# PTI1 – Protein PTI1 in Saccharomyces cerevisiae [P39927]

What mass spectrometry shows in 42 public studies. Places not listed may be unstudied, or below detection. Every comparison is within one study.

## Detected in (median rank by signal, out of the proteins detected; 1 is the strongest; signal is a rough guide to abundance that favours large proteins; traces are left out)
- meiotic cells	no. 1400 of 2600 (1 study)
- cultured cells	no. 2000 of 3800 (37 studies, middle half 1600 to 2400)
- colonies	no. 1600 of 2500 (1 study)

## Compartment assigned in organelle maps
- nucleus	yeast cells

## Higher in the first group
- nitrogen limitation (C/N 30) vs carbon limitation — Saccharomyces cerevisiae chemostat cultures at dilution rate 0.2 per hour — 1.6x (n=2)
- nitrogen limitation (C/N 50) vs carbon limitation — Saccharomyces cerevisiae chemostat cultures at dilution rate 0.2 per hour — 1.8x (n=2)

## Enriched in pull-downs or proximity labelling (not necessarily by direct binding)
- microcystin-LR beads (rapamycin-treated cells) vs empty beads — pull-downs from Saccharomyces cerevisiae cell lysates — 5.3x (n=3)
- microcystin-LR beads (exponentially growing cells) vs empty beads — pull-downs from Saccharomyces cerevisiae cell lysates — 11x (n=3)

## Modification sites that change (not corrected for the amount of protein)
- S268 phosphorylation (P39927): rapamycin for 1 h vs untreated, in npr1 deletion cells — Saccharomyces cerevisiae cells grown in synthetic dextrose complete medium — 1.7x higher (n=3)
- T276 phosphorylation (P39927): nitrogen starvation vs exponential growth, wild type — Saccharomyces cerevisiae wild-type cells grown in synthetic dextrose complete medium — 2.5x lower (n=6)